# Oxysterol-binding protein, putative (PF3D7_1131800), Plasmodium falciparum [Q8II47]

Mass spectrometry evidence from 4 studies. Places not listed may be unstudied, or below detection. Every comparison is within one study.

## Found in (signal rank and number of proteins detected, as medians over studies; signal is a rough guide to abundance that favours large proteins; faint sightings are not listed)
• asexual blood stage (Plasmodium falciparum with Homo sapiens) [#2300 of 5900 (1 study)]
• cultured cells [#2000 of 3800 (2 studies, 1400 to 2600)]

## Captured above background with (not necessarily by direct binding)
• rapalog-induced miniTurbo recruitment to PfVAP vs no rapalog [streptavidin pull-downs from Plasmodium falciparum 3D7 blood-stage parasites expressing 2xFKBP-PfVAP and FRB-miniTurbo]: 9.7× (n=3)